== Small-molecule metabolites in human NCI/ADR-RES multidrug-resistant cancer cells (reversed-phase LC-MS, positive mode) ==

NCI/ADR-RES cells were first described as a doxorubicin-resistant derivative of MCF7 breast cancer cells. Genotyping later showed that they are of ovarian origin and derive from OVCAR-8. The line is known for high expression of the drug-efflux pump P-glycoprotein (ABCB1). Drug used to maintain resistance was withdrawn at least a week before the cells were harvested at equal numbers, extracted in cold methanol, acetonitrile and water, and analysed by reversed-phase UHPLC-Orbitrap MS in positive mode.

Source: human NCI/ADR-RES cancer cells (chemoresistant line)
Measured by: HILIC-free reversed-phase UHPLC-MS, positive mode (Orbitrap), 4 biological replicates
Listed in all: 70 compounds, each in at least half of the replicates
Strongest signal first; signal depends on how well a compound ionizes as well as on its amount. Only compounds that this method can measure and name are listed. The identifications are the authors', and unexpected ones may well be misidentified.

1. Creatine
2. Choline
3. Glutathione
4. Glutamic acid
5. Proline
6. Leucine or Isoleucine
7. Valine
8. Glutamine
9. Aspartic acid
10. Nicotinamide
11. Arginine
12. Alanine
13. AMP
14. Taurine
15. Tryptophan
16. Carnitine
17. Creatinine
18. Lysine
19. Threonine
20. Xanthine
21. Uracil
22. Tyrosine
23. Methionine
24. Cysteinylglycine
25. Phenylalanine
26. Asparagine
27. Cysteine
28. Citrulline
29. Histidine
30. NAD+
31. Glycine
32. Cystathionine
33. Spermidine
34. CAR 2:0
35. Putrescine
36. ATP
37. GMP
38. Serine
39. 5-Hydroxyindoleacetic acid
40. Phosphoserine
41. GDP
42. Dimethylglycine
43. S-Adenosylmethionine
44. 5,6-Dihydrouracil
45. Ornithine
46. Glutathione disulfide
47. Spermine
48. CAR 14:0
49. CAR 3:0
50. IMP
51. CAR 4:0
52. Adenylosuccinic acid
53. Guanine
54. 5'-Phosphoribosyl-N-formylglycinamide
55. gamma-Glutamylglutamine
56. dAMP
57. 4'-Phosphopantothenic acid
58. Hypotaurine
59. CAR 18:1
60. CAR 6:0
61. NADH
62. Allantoin
63. CoA 18:2
64. Indole-3-acetic acid
65. CAR 16:1
66. Homocysteine
67. NADPH
68. Quinolinic acid
69. Uric acid
70. Indole

The strongest signals come from creatine, choline, glutathione and glutamate. AMP, ATP and NAD+ are all readily detected alongside the free amino acids. Electrospray response differs between compounds, so ranks reflect detectability as well as amount.